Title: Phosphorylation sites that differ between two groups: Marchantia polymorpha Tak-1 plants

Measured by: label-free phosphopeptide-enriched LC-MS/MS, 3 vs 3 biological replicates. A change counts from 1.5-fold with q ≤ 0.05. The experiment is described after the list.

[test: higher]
Mapoly0133s0008.1[KOG0610]Putativeserine S525 (Mapoly0133s0008.1): 28x, q=0.0002; Mapoly0133s0008.1[KOG0610]Putativeserine S526 (Mapoly0133s0008.1): 21x, q=0.0006; Mapoly0100s0039.1[GO:0019901]proteinkina S251 (Mapoly0100s0039.1): 17x, q=9e-05; Mapoly0133s0008.1[KOG0610]Putativeserine S34 (Mapoly0133s0008.1): 14x, q=0.0006; Mapoly0089s0056.1[3.6.3.6]Proton-exporti T956 (Mapoly0089s0056.1 [3.6.3.6] Proton-exporting ATPase.): 14x, q=0.03; Mapoly0002s0337.1[GO:0016020]membrane T856 (Mapoly0002s0337.1): 8.4x, q=0.0006; Mapoly0002s0337.1[GO:0016020]membrane T860 (Mapoly0002s0337.1): 8.4x, q=0.0006; Mapoly0165s0010.1[GO:0005524]ATPbinding S967 (Mapoly0165s0010.1): 8.3x, q=0.001; Mapoly0080s0002.1[3.6.3.6]Proton-exporti T953 (Mapoly0080s0002.1 [3.6.3.6] Proton-exporting ATPase.): 7.9x, q=0.008; Mapoly0080s0002.1[3.6.3.6]Proton-exporti T887 (Mapoly0080s0002.1 [3.6.3.6] Proton-exporting ATPase.): 7.5x, q=0.001; Mapoly0029s0022.1[PTHR23002]ZINCFINGERCC S189 (Mapoly0029s0022.1): 6x, q=0.04; Mapoly0050s0043.1[3.6.3.6]Proton-exporti T885 (Mapoly0050s0043.1 [3.6.3.6] Proton-exporting ATPase.): 5x, q=0.02; Mapoly0032s0130.1[3.1.4.11]Phosphoinosit S308 (Mapoly0032s0130.1 [3.1.4.11] Phosphoinositide phospholipase C.): 4.9x, q=0.005; Mapoly0105s0055.1[PTHR11671]ATPSYNTHASES S271 (Mapoly0105s0055.1): 4.8x, q=0.03; Mapoly0113s0049.1[PTHR32091]FAMILYNOTNAM S631 (Mapoly0113s0049.1): 4.5x, q=0.009; Mapoly0031s0102.1[KOG0144]RNA-bindingpro S185 (Mapoly0031s0102.1): 4.4x, q=0.01; Mapoly0113s0049.1[PTHR32091]FAMILYNOTNAM S625 (Mapoly0113s0049.1): 4x, q=0.01; Mapoly0089s0009.1[GO:0005524]ATPbinding S532 (Mapoly0089s0009.1): 3x, q=0.03; Mapoly0136s0015.1[PF00651]BTB/POZdomain S208 (Mapoly0136s0015.1): 2.7x, q=0.02.

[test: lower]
Mapoly0051s0008.1[GO:0003723]RNAbinding S243 (Mapoly0051s0008.1): 17x, q=0.0005; Mapoly0003s0056.1[PF02358]Trehalose-phos S861 (Mapoly0003s0056.1): 14x, q=0.0001; Mapoly0026s0021.1[KOG1303]Aminoacidtrans S87 (Mapoly0026s0021.1): 10x, q=0.002; Mapoly0085s0031.1[KOG0431]Auxilin-likepr S707 (Mapoly0085s0031.1): 9.9x, q=0.0007; Mapoly0120s0036.1[PTHR21574]UNCHARACTERI S234 (Mapoly0120s0036.1): 8.1x, q=0.02; Mapoly0005s0158.1[PF07722]PeptidaseC26 T413 (Mapoly0005s0158.1): 7.8x, q=0.01; Mapoly0102s0016.1[GO:0055114]oxidation-r S76 (Mapoly0102s0016.1): 7.4x, q=0.002; Mapoly0074s0029.1[PTHR11772]ASPARAGINESY S215 (Mapoly0074s0029.1): 6.9x, q=0.003; Mapoly0133s0008.1[KOG0610]Putativeserine S72 (Mapoly0133s0008.1): 5.9x, q=0.04; Mapoly0202s0016.1 S113: 5.6x, q=0.002; Mapoly0039s0070.1[PF06825]Heatshockfacto S203 (Mapoly0039s0070.1): 5.2x, q=0.005; Mapoly0039s0070.1[PF06825]Heatshockfacto S22 (Mapoly0039s0070.1): 4.7x, q=0.007; Mapoly0039s0070.1[PF06825]Heatshockfacto S241 (Mapoly0039s0070.1): 4.2x, q=0.04; Mapoly0105s0017.1[PTHR10233:SF9]TRANSLAT S138 (Mapoly0105s0017.1): 4x, q=0.04; Mapoly0116s0039.1[KOG0698]Serine/threoni S50 (Mapoly0116s0039.1): 3.7x, q=0.006; Mapoly0039s0070.1[PF06825]Heatshockfacto S187 (Mapoly0039s0070.1): 3.1x, q=0.03; Mapoly0039s0070.1[PF06825]Heatshockfacto S139 (Mapoly0039s0070.1): 2.8x, q=0.03; Mapoly0113s0056.1[K13506]glycerol-3-phos S30 (Mapoly0113s0056.1): 2.6x, q=0.04.

The two groups: blue light 30 min vs 0 min. This comparison sets Marchantia polymorpha Tak-1 plants given 30 minutes of blue light against plants sampled at time zero, without DCMU. Over this period, light-driven photosynthesis and blue-light photoreceptor signalling both act on the plant. Phosphopeptides were enriched and measured by label-free LC-MS/MS.

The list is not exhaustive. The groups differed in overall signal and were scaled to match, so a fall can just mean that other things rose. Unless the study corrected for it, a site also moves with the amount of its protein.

Threonines on three proton-exporting ATPases rise after half an hour of light (Mapoly0089s0056 T956; Mapoly0080s0002 T953 and T887; Mapoly0050s0043 T885). Phosphorylation in this region of plasma membrane H+-ATPases is a known switch for pump activation. Several sites on the putative kinase Mapoly0133s0008 increase strongly, although its S72 decreases.